== Drosophila melanogaster Dhx15 – ATP-dependent RNA helicase DHX15 homolog ==

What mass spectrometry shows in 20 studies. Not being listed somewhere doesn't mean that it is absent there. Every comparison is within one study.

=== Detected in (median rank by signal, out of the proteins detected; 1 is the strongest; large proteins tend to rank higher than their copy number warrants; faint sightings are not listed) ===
- preblastoderm embryo extract: rank 370 of 2500 (1 study)
- S2R+ cells: rank 560 of 4200 (1 study)
- S2 cells (Drosophila melanogaster with Cricket paralysis virus): rank 650 of 1400 (1 study)
- S2 cells: rank 650 of 1400 (1 study)
- testis: rank 1700 of 5700 (1 study)
- embryo: rank 970 of 1600 (1 study)
- prepupa: rank 2400 of 6900 (1 study)
- head: rank 2300 of 5300 (3 studies, 1600 to 2400)
- larva: rank 2700 of 5100 (2 studies, 1900 to 3400)
- whole body: rank 2800 of 4900 (2 studies, 1700 to 3800)

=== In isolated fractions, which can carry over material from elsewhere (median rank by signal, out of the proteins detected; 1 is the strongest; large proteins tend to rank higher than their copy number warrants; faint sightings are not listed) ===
- embryo, nuclear matrix: rank 250 of 1300 (1 study)
- embryo, nucleus: rank 480 of 3600 (1 study)
- L2-4 cells, chromatin: rank 530 of 3400 (1 study)
- Kc167 cells, nucleus: rank 630 of 3600 (1 study)
- L2-4 cells, soluble nuclear extract: rank 670 of 3800 (1 study)
- L2-4 cells, cytoplasm: rank 750 of 3300 (1 study)

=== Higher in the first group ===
- P. entomophila infection (16 h) vs uninfected [dissected guts of adult female Drosophila melanogaster]: 1.6-fold (n=5)

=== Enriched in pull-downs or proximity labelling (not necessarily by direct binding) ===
- Golgi Mgat2-TurboID vs lacZ without TurboID [NeutrAvidin pull-downs of biotinylated proteins from fat body of Drosophila melanogaster larvae 6 h after wing imaginal disc ablation]: 4.9-fold (n=3)
- cytosolic V5-TurboID vs lacZ without TurboID [NeutrAvidin pull-downs of biotinylated proteins from fat body of Drosophila melanogaster larvae 6 h after wing imaginal disc ablation]: 22-fold (n=3)
- cytosolic V5-TurboID vs lacZ without TurboID [NeutrAvidin pull-downs of biotinylated proteins from fat body of Drosophila melanogaster larvae 0 h after wing imaginal disc ablation]: 9-fold (n=3)
- anti-BRP immunoprecipitation vs IgG control [immunoprecipitates from synaptosome preparations of adult Drosophila melanogaster heads]: 7.4-fold (n=4)
- UV crosslinked vs non-crosslinked [oligo-dT polyA+ RNA pull-downs from Drosophila S2 cells]: 6.9-fold (n=3)
- formaldehyde crosslinked vs non-crosslinked [oligo-dT polyA+ RNA pull-downs from Drosophila S2 cells]: 5-fold (n=3)
- poly(A:U) vs poly(U) [nucleic acid affinity pull-downs from lysates of Drosophila melanogaster S2 cells]: 9.5-fold (n=3)